**NHERF4 (Na(+)/H(+) exchange regulatory cofactor NHE-RF4), Homo sapiens [Q86UT5]**

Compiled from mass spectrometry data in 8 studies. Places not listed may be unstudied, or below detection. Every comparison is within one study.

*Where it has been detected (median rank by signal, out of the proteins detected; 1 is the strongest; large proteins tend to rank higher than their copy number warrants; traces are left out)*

• jejunal mucosa; rank 1800 of 6400 (1 study)
• iPSC-derived neural stem cells (Homo sapiens with Dengue virus); rank 990 of 1500 (1 study)
• jejunal enterocytes; rank 2300 of 6200 (1 study)
• heart; rank 1900 of 4200 (1 study)
• intestinal organoid monolayers (Homo sapiens with microbial community); rank 3200 of 6300 (1 study)
• pancreas; rank 3300 of 6200 (1 study)
• kidney tubules; rank 3100 of 5000 (1 study)
• kidney tubulointerstitium; rank 3800 of 6800 (1 study)
• colon organoids; rank 4100 of 7400 (1 study)
• colon goblet cells; rank 4000 of 6800 (1 study)

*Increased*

• human jejunal enteroids derived from adult stem cells | basal-out suspension culture vs Matrigel culture, both in differentiation medium for 6 days | quantified only in Basal-out enteroids (n=4)